== Drosophila melanogaster Scox (AT19154p) ==

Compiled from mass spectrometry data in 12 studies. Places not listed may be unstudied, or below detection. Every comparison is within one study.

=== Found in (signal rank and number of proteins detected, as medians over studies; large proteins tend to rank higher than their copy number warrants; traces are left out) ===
- embryo | no. 610 of 1600 (1 study)
- whole body | no. 1200 of 4900 (2 studies, 1000 to 1500)
- flight muscle | no. 910 of 2200 (1 study)
- head | no. 1600 of 5800 (2 studies, 1100 to 2000)
- midgut | no. 1600 of 2400 (1 study)
- larva | no. 2500 of 5100 (2 studies, 1600 to 3400)
- testis | no. 2700 of 5700 (1 study)
- prepupa | no. 4300 of 6900 (1 study)

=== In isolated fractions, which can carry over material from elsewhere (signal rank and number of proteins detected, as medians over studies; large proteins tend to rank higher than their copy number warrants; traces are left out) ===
- Kc167 cells, nucleus | no. 900 of 3600 (1 study)

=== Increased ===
- Fl(2)d knockdown vs lacZ control knockdown — Drosophila S2R+ cells — 1.6-fold (n=4)

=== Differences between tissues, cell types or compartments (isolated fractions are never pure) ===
- jump muscle vs flight muscle — Drosophila melanogaster — 4.1-fold lower (n=2)